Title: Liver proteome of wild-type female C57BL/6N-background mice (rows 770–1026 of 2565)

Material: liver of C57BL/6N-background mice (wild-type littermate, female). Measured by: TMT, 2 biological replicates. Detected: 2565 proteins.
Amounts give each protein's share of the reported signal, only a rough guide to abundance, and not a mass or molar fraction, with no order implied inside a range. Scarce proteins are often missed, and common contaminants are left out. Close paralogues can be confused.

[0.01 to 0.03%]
APOBEC1 complementation factor (A1cf) [Q5YD48]; ATP-binding cassette sub-family E member 1 (Abce1) [P61222]; Acetyl-CoA carboxylase 1 (Acaca) [Q5SWU9]; Low molecular weight phosphotyrosine protein phosphatase (Acp1) [Q9D358]; Alpha-centractin (Actr1a) [P61164]; Aminoacylase-1 (Acy1) [Q99JW2]; Alpha-2-HS-glycoprotein (Ahsg) [P29699]; 1,5-anhydro-D-fructose reductase (Akr1e2) [Q9DCT1]; Acidic leucine-rich nuclear phosphoprotein 32 family member B (Anp32b) [Q9EST5]; Acylamino-acid-releasing enzyme (Apeh) [Q8R146]; DNA repair nuclease/redox regulator APEX1 (Apex1) [P28352]; ADP-ribosylation factor 6 (Arf6) [P62331]; Rho GDP-dissociation inhibitor 1 (Arhgdia) [Q99PT1]; Actin-related protein 2/3 complex subunit 1B (Arpc1b) [Q9WV32]; Actin-related protein 2/3 complex subunit 3 (Arpc3) [Q9JM76]; Actin-related protein 2/3 complex subunit 4 (Arpc4) [P59999]; Actin-related protein 2/3 complex subunit 5 (Arpc5) [Q9CPW4]; Arsenite methyltransferase (As3mt) [Q91WU5]; Bifunctional purine biosynthesis protein ATIC (Atic) [Q9CWJ9]; ATP synthase F(1) complex subunit delta, mitochondrial (Atp5f1d) [Q9D3D9]; ATP synthase F(0) complex subunit g, mitochondrial (Atp5mg) [Q9CPQ8]; ATP synthase F(0) complex subunit j, mitochondrial (Atp5mj) [P56379]; Beta-2-microglobulin (B2m) [P01887]; Bleomycin hydrolase (Blmh) [Q8R016]; Basigin (Bsg) [P18572]; eIF5-mimic protein 2 (Bzw1) [Q9CQC6]; Complement component 1 Q subcomponent-binding protein, mitochondrial (C1qbp) [O35658]; Complement C4-B (C4b) [P01029]; Carbonic anhydrase 5A, mitochondrial (Ca5a) [P23589].
F-actin-capping protein subunit beta (Capzb) [P47757]; 3-oxoacyl-[acyl-carrier-protein] reductase (Cbr4) [Q91VT4]; PAT complex subunit CCDC47 (Ccdc47) [Q9D024]; Cell division control protein 42 homolog (Cdc42) [P60766]; Ceramide synthase 2 (Cers2) [Q924Z4]; Carboxylesterase 1C (Ces1c) [P23953]; Complement factor H (Cfh) [P06909]; MICOS complex subunit Mic19 (Chchd3) [Q9CRB9]; Clustered mitochondria protein homolog (Cluh) [Q5SW19]; UMP-CMP kinase (Cmpk1) [Q9DBP5]; Protein canopy homolog 2 (Cnpy2) [Q9QXT0]; Cytochrome c oxidase assembly factor 7 (Coa7) [Q921H9]; Coronin-1B (Coro1b) [Q9WUM3]; Cytochrome c oxidase subunit 7C, mitochondrial (Cox7c) [P17665]; Cysteine-rich protein 2 (Crip2) [Q9DCT8]; Catenin alpha-1 (Ctnna1) [P26231]; Catenin delta-1 (Ctnnd1) [P30999]; Lysosomal protective protein (Ctsa) [P16675]; Dipeptidyl peptidase 1 (Ctsc) [P97821]; Procathepsin L (Ctsl) [P06797]; Src substrate cortactin (Cttn) [Q60598]; Cytochrome P450 2B9 (Cyp2b9) [P12790]; Cytochrome P450 2C37 (Cyp2c37) [P56654]; Cytochrome P450 2D9 (Cyp2d9) [P11714]; Cytochrome P450 4A10 (Cyp4a10) [O88833]; Leukotriene-B4 omega-hydroxylase 3 (Cyp4f14) [Q9EP75]; Lanosterol 14-alpha demethylase (Cyp51a1) [Q8K0C4]; Protein DDI1 homolog 2 (Ddi2) [A2ADY9]; ATP-dependent RNA helicase DDX1 (Ddx1) [Q91VR5].
D-glutamate cyclase, mitochondrial (Dglucy) [Q8BH86]; Delta(24)-sterol reductase (Dhcr24) [Q8VCH6]; 7-dehydrocholesterol reductase (Dhcr7) [O88455]; Dihydrofolate reductase (Dhfr) [P00375]; ATP-dependent RNA helicase A (Dhx9) [O70133]; Aspartyl aminopeptidase (Dnpep) [Q9Z2W0]; Dipeptidyl peptidase 3 (Dpp3) [Q99KK7]; Ethylmalonyl-CoA decarboxylase (Echdc1) [Q9D9V3]; Enoyl-CoA hydratase domain-containing protein 2, mitochondrial (Echdc2) [Q3TLP5]; Enoyl-CoA hydratase domain-containing protein 3, mitochondrial (Echdc3) [Q9D7J9]; Eukaryotic translation initiation factor 2 subunit 1 (Eif2s1) [Q6ZWX6]; Eukaryotic translation initiation factor 2 subunit 2 (Eif2s2) [Q99L45]; Eukaryotic translation initiation factor 3 subunit E (Eif3e) [P60229]; Eukaryotic translation initiation factor 3 subunit F (Eif3f) [Q9DCH4]; Eukaryotic translation initiation factor 3 subunit J-B (Eif3j2) [Q66JS6]; Eukaryotic translation initiation factor 3 subunit L (Eif3l) [Q8QZY1]; Eukaryotic initiation factor 4A-II (Eif4a2) [P10630]; Eukaryotic translation initiation factor 4B (Eif4b) [Q8BGD9]; Eukaryotic translation initiation factor 4H (Eif4h) [Q9WUK2]; Eukaryotic translation initiation factor 5 (Eif5) [P59325]; Elongin-B (Elob) [P62869]; Beta-enolase (Eno3) [P21550]; Endoplasmic reticulum resident protein 29 (Erp29) [P57759]; Eukaryotic peptide chain release factor subunit 1 (Etf1) [Q8BWY3]; Oxaloacetate tautomerase FAHD1, mitochondrial (Fahd1) [Q8R0F8]; Oxaloacetate tautomerase Fahd2a, mitochondrial (Fahd2a) [Q3TC72]; Phenylalanine--tRNA ligase alpha subunit (Farsa) [Q8C0C7]; Phenylalanine--tRNA ligase beta subunit (Farsb) [Q9WUA2]; Adrenodoxin, mitochondrial (Fdx1) [P46656].
Fermitin family homolog 2 (Fermt2) [Q8CIB5]; FGGY carbohydrate kinase domain-containing protein (Fggy) [A2AJL3]; Peptidyl-prolyl cis-trans isomerase FKBP2 (Fkbp2) [P45878]; RNA-binding protein FUS (Fus) [P56959]; Lysosomal alpha-glucosidase (Gaa) [P70699]; Galactokinase (Galk1) [Q9R0N0]; Guanidinoacetate N-methyltransferase (Gamt) [O35969]; 2-amino-3-ketobutyrate coenzyme A ligase, mitochondrial (Gcat) [O88986]; Hexokinase-4 (Gck) [P52792]; Glycine cleavage system H protein, mitochondrial (Gcsh) [Q91WK5]; Vitamin K-dependent gamma-carboxylase (Ggcx) [Q9QYC7]; Glyoxalase domain-containing protein 4 (Glod4) [Q9CPV4]; Glycerate kinase (Glyctk) [Q8QZY2]; Guanine nucleotide-binding protein G(I)/G(S)/G(T) subunit beta-2 (Gnb2) [P62880]; Bifunctional UDP-N-acetylglucosamine 2-epimerase/N-acetylmannosamine kinase (Gne) [Q91WG8]; Glucosamine 6-phosphate N-acetyltransferase (Gnpnat1) [Q9JK38]; Phospholipid hydroperoxide glutathione peroxidase GPX4 (Gpx4) [O70325]; Eukaryotic peptide chain release factor GTP-binding subunit ERF3A (Gspt1) [Q8R050]; Glutathione reductase, mitochondrial (Gsr) [P47791]; Glutathione S-transferase theta-2 (Gstt2) [Q61133]; Beta-glucuronidase (Gusb) [P12265]; Histone H1.2 (H1-2) [P15864]; Histone H1.5 (H1-5) [P43276]; Histone H2A.V (H2az2) [Q3THW5]; 2-Hydroxyacid oxidase 1 (Hao1) [Q9WU19]; Heterogeneous nuclear ribonucleoprotein D0 (Hnrnpd) [Q60668]; Heterogeneous nuclear ribonucleoprotein F (Hnrnpf) [Q9Z2X1]; Hypoxanthine-guanine phosphoribosyltransferase (Hprt1) [P00493]; (3R)-3-hydroxyacyl-CoA dehydrogenase (Hsd17b8) [P50171].
3 beta-hydroxysteroid dehydrogenase/Delta 5-->4-isomerase type 3 (Hsd3b3) [P26150]; Basement membrane-specific heparan sulfate proteoglycan core protein (Hspg2) [Q05793]; Isoleucine--tRNA ligase, cytoplasmic (Iars1) [Q8BU30]; Isoleucine--tRNA ligase, mitochondrial (Iars2) [Q8BIJ6]; Isocitrate dehydrogenase [NAD] subunit alpha, mitochondrial (Idh3a) [Q9D6R2]; Isopentenyl-diphosphate Delta-isomerase 1 (Idi1) [P58044]; Isochorismatase domain-containing protein 1 (Isoc1) [Q91V64]; Lysine--tRNA ligase (Kars1) [Q99MN1]; Kininogen-1 (Kng1) [O08677]; Importin subunit beta-1 (Kpnb1) [P70168]; Legumain (Lgmn) [O89017]; Lysosomal acid lipase/cholesteryl ester hydrolase (Lipa) [Q9Z0M5]; Lamin-B1 (Lmnb1) [P14733]; Malectin (Mlec) [Q6ZQI3]; Malonyl-CoA decarboxylase, mitochondrial (Mlycd) [Q99J39]; Mitochondrial pyruvate carrier 1 (Mpc1) [P63030]; Macrophage mannose receptor 1 (Mrc1) [Q61830]; ATP synthase F(0) complex subunit a (Mtatp6) [P00848]; Major urinary protein 17 (Mup17) [B5X0G2]; Myeloid-derived growth factor (Mydgf) [Q9CPT4]; Unconventional myosin-Ic (Myo1c) [Q9WTI7]; Nascent polypeptide-associated complex subunit alpha, muscle-specific form (Naca) [P70670]; Alpha-N-acetylgalactosaminidase (Naga) [Q9QWR8]; Nicotinate phosphoribosyltransferase (Naprt) [Q8CC86]; N-acetyltransferase 8F1 (Nat8f1) [Q9JIZ0]; NAD(P)H-hydrate epimerase (Naxe) [Q8K4Z3]; NADH dehydrogenase [ubiquinone] 1 alpha subcomplex subunit 13 (Ndufa13) [Q9ERS2]; NADH dehydrogenase [ubiquinone] 1 alpha subcomplex subunit 7 (Ndufa7) [Q9Z1P6]; NADH dehydrogenase [ubiquinone] 1 alpha subcomplex subunit 8 (Ndufa8) [Q9DCJ5].
Acyl carrier protein, mitochondrial (Ndufab1) [Q9CR21]; NADH dehydrogenase [ubiquinone] 1 beta subcomplex subunit 5, mitochondrial (Ndufb5) [Q9CQH3]; NADH dehydrogenase [ubiquinone] 1 beta subcomplex subunit 7 (Ndufb7) [Q9CR61]; NADH dehydrogenase [ubiquinone] iron-sulfur protein 7, mitochondrial (Ndufs7) [Q9DC70]; NADH dehydrogenase [ubiquinone] iron-sulfur protein 8, mitochondrial (Ndufs8) [Q8K3J1]; NADH dehydrogenase [ubiquinone] flavoprotein 2, mitochondrial (Ndufv2) [Q9D6J6]; Nucleoside diphosphate kinase A (Nme1) [P15532]; Sterol-4-alpha-carboxylate 3-dehydrogenase, decarboxylating (Nsdhl) [Q9R1J0]; Nucleobindin-1 (Nucb1) [Q02819]; Obg-like ATPase 1 (Ola1) [Q9CZ30]; Dynamin-like GTPase OPA1, mitochondrial (Opa1) [P58281]; ATP-dependent 6-phosphofructokinase, liver type (Pfkl) [P12382]; 6-phosphogluconolactonase (Pgls) [Q9CQ60]; Phosphatidylinositol-binding clathrin assembly protein (Picalm) [Q7M6Y3]; Plasminogen (Plg) [P20918]; Phosphomannomutase 2 (Pmm2) [Q9Z2M7]; Pyridoxine-5'-phosphate oxidase (Pnpo) [Q91XF0]; Inorganic pyrophosphatase 2, mitochondrial (Ppa2) [Q91VM9]; Peptidyl-prolyl cis-trans isomerase D (Ppid) [Q9CR16]; Peptidyl-prolyl cis-trans isomerase F, mitochondrial (Ppif) [Q99KR7]; Serine/threonine-protein phosphatase PP1-alpha catalytic subunit (Ppp1ca) [P62137]; Serine/threonine-protein phosphatase 2A 65 kDa regulatory subunit A alpha isoform (Ppp2r1a) [Q76MZ3]; Prolyl endopeptidase (Prep) [Q9QUR6]; cAMP-dependent protein kinase type II-alpha regulatory subunit (Prkar2a) [P12367]; Proteasome subunit beta type-1 (Psmb1) [O09061]; Proteasome subunit beta type-3 (Psmb3) [Q9R1P1]; Proteasome subunit beta type-7 (Psmb7) [P70195]; 26S proteasome regulatory subunit 4 (Psmc1) [P62192]; 26S proteasome regulatory subunit 6A (Psmc3) [O88685].
26S proteasome regulatory subunit 8 (Psmc5) [P62196]; 26S proteasome non-ATPase regulatory subunit 12 (Psmd12) [Q9D8W5]; 26S proteasome non-ATPase regulatory subunit 13 (Psmd13) [Q9WVJ2]; 26S proteasome non-ATPase regulatory subunit 4 (Psmd4) [O35226]; 26S proteasome non-ATPase regulatory subunit 6 (Psmd6) [Q99JI4]; Proteasome activator complex subunit 2 (Psme2) [P97372]; Polypyrimidine tract-binding protein 1 (Ptbp1) [P17225]; Prostaglandin reductase 2 (Ptgr2) [Q8VDQ1]; Glycogen phosphorylase, brain form (Pygb) [Q8CI94]; Ras-related protein Rab-11B (Rab11b) [P46638]; Ras-related protein Rab-14 (Rab14) [Q91V41]; Ras-related protein Rab-1B (Rab1b) [Q9D1G1]; Ras-related protein Rab-35 (Rab35) [Q6PHN9]; Ras-related protein Rab-5C (Rab5c) [P35278]; UV excision repair protein RAD23 homolog B (Rad23b) [P54728]; Arginine--tRNA ligase, cytoplasmic (Rars1) [Q9D0I9]; RNA binding motif protein, X-linked-like-1 (Rbmxl1) [Q91VM5]; Retinol-binding protein 1 (Rbp1) [Q00915]; Retinol dehydrogenase 16 (Rdh16) [O54909]; All-trans-retinol 13,14-reductase (Retsat) [Q64FW2]; Regulator of microtubule dynamics protein 2 (Rmdn2) [Q8BSE0]; Large ribosomal subunit protein eL22 (Rpl22) [P67984]; Large ribosomal subunit protein uL29 (Rpl35) [Q6ZWV7]; Large ribosomal subunit protein eL36 (Rpl36) [P47964]; Large ribosomal subunit protein eL37 (Rpl37) [Q9D823]; Large ribosomal subunit protein eL43 (Rpl37a) [P61514]; Small ribosomal subunit protein uS19 (Rps15) [P62843]; Small ribosomal subunit protein uS10 (Rps20) [P60867]; Small ribosomal subunit protein eS26 (Rps26) [P62855].
Small ribosomal subunit protein uS14 (Rps29) [P62274]; Small ribosomal subunit protein uS7 (Rps5) [P97461]; RNA-splicing ligase RtcB homolog (Rtcb) [Q99LF4]; Serum amyloid A-1 protein (Saa1) [P05366]; Phosphatidylinositol-3-phosphatase SAC1 (Sacm1l) [Q9EP69]; Sorting and assembly machinery component 50 homolog (Samm50) [Q8BGH2]; Vesicle-trafficking protein SEC22b (Sec22b) [O08547]; Protein transport protein Sec24A (Sec24a) [Q3U2P1]; Protein transport protein Sec61 subunit beta (Sec61b) [Q9CQS8]; Translocation protein SEC63 homolog (Sec63) [Q8VHE0]; Septin-7 (Septin7) [O55131]; Serine protease inhibitor A3N (Serpina3n) [Q91WP6]; Splicing factor, proline- and glutamine-rich (Sfpq) [Q8VIJ6]; Adapter Sh3bgrl (Sh3bgrl) [Q9JJU8]; S-phase kinase-associated protein 1 (Skp1) [Q9WTX5]; Sodium-coupled neutral amino acid transporter 3 (Slc38a3) [Q9DCP2]; Sorting nexin-3 (Snx3) [O70492]; Signal peptidase complex subunit 2 (Spcs2) [Q9CYN2]; Serine/arginine-rich splicing factor 1 (Srsf1) [Q6PDM2]; Serine/arginine-rich splicing factor 3 (Srsf3) [P84104]; Translocon-associated protein subunit alpha (Ssr1) [Q9CY50]; Starch-binding domain-containing protein 1 (Stbd1) [Q8C7E7]; Metalloreductase STEAP4 (Steap4) [Q923B6]; Dolichyl-diphosphooligosaccharide--protein glycosyltransferase subunit STT3B (Stt3b) [Q3TDQ1]; Amine sulfotransferase (Sult3a1) [O35403]; TAR DNA-binding protein 43 (Tardbp) [Q921F2]; Tyrosine aminotransferase (Tat) [Q8QZR1]; Tubulin-specific chaperone A (Tbca) [P48428]; Tryptophan 2,3-dioxygenase (Tdo2) [P48776].
Mitochondrial import inner membrane translocase subunit Tim13 (Timm13) [P62075]; Mitochondrial import inner membrane translocase subunit TIM44 (Timm44) [O35857]; Mitochondrial import inner membrane translocase subunit Tim8 A (Timm8a1) [Q9WVA2]; Transmembrane emp24 domain-containing protein 10 (Tmed10) [Q9D1D4]; Transmembrane emp24 domain-containing protein 2 (Tmed2) [Q9R0Q3]; Transmembrane emp24 domain-containing protein 9 (Tmed9) [Q99KF1]; Tripeptidyl-peptidase 1 (Tpp1) [O89023]; Tripeptidyl-peptidase 2 (Tpp2) [Q64514]; Translationally-controlled tumor protein (Tpt1) [P63028]; Transthyretin (Ttr) [P07309]; Tubulin beta-2A chain (Tubb2a) [Q7TMM9]; Thioredoxin-like protein 1 (Txnl1) [Q8CDN6]; Thioredoxin reductase 1, cytoplasmic (Txnrd1) [Q9JMH6]; Ubiquitin-conjugating enzyme E2 L3 (Ube2l3) [P68037]; Ubiquitin-conjugating enzyme E2 variant 1 (Ube2v1) [Q9CZY3]; UDP-glucuronosyltransferase 1A6 (Ugt1a6) [Q64435]; UDP-glucuronosyltransferase 1A9 (Ugt1a9) [Q62452]; Cytochrome b-c1 complex subunit 6, mitochondrial (Uqcrh) [P99028]; 2-oxo-4-hydroxy-4-carboxy-5-ureidoimidazoline decarboxylase (Urad) [Q283N4]; 5-hydroxyisourate hydrolase (Urah) [Q9CRB3]; Uroporphyrinogen decarboxylase (Urod) [P70697]; General vesicular transport factor p115 (Uso1) [Q9Z1Z0]; Vesicle-associated membrane protein-associated protein B (Vapb) [Q9QY76]; Vacuolar protein sorting-associated protein 29 (Vps29) [Q9QZ88]; 14-3-3 protein theta (Ywhaq) [P68254].